# C4B63_48g134 – clathrin heavy chain in Trypanosoma cruzi

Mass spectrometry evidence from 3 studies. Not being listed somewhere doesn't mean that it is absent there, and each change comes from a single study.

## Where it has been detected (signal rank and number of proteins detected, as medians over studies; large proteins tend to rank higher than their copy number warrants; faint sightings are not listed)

  trypomastigotes [no. 390 of 2300 (1 study)]

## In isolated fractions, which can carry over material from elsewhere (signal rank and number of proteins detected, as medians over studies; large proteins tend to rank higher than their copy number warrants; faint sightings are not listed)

  cultured cells, soluble fraction [no. 17 of 2000 (1 study)]

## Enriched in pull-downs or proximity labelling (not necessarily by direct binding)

  immunoprecipitates from Trypanosoma cruzi Dm28c epimastigote lysates | anti-eIF4E4 IP vs control IgG IP, nutritional stress | 11x (n=2)